**cltc, Clathrin heavy chain in Xenopus tropicalis**

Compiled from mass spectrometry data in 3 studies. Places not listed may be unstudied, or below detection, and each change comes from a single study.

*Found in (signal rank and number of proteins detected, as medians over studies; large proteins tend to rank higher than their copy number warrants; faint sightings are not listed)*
* embryo; #25 of 1900 (1 study)
* toe tip with claw; #61 of 2100 (1 study)
* toe tip; #110 of 2300 (1 study)
* back skin; #120 of 2100 (1 study)

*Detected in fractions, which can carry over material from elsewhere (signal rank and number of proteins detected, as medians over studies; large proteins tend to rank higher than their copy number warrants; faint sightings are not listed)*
* skin, stratum corneum; #32 of 1200 (1 study)

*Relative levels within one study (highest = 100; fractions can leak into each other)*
* toe tip with claw 100, back skin 51, toe tip 47

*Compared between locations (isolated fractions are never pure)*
* clawed inner toe tips vs back skin [Xenopus tropicalis]: 1.9× higher (n=3)